Iron-sulfur cluster carrier protein (ZMO0236) in Zymomonas mobilis

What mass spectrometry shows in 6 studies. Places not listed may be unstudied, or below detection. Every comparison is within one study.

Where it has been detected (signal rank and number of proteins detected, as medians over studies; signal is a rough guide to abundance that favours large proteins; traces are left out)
- cultured cells: rank 730 of 1500 (6 studies, 520 to 1000)

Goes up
- 0.8 M ethanol vs untreated minimal medium [Zymomonas mobilis ZM4 cultures grown anaerobically]: 1.5-fold (n=3)
- 0.1 M isobutanol vs untreated minimal medium [Zymomonas mobilis ZM4 cultures grown anaerobically]: 1.6-fold (n=4)
- 0.15 M isobutanol vs untreated minimal medium [Zymomonas mobilis ZM4 cultures grown anaerobically]: 2.3-fold (n=4)

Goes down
- cellobiose-adapted growth vs glucose growth [cell pellets of Zymomonas mobilis ZM4 expressing Caulobacter crescentus glycosyl hydrolase GH3]: 1.8-fold (n=3)
- cellobiose-adapted growth vs glucose growth [extracellular fraction (culture supernatant) of Zymomonas mobilis ZM4 expressing Caulobacter crescentus glycosyl hydrolase GH3]: 1.8-fold (n=3)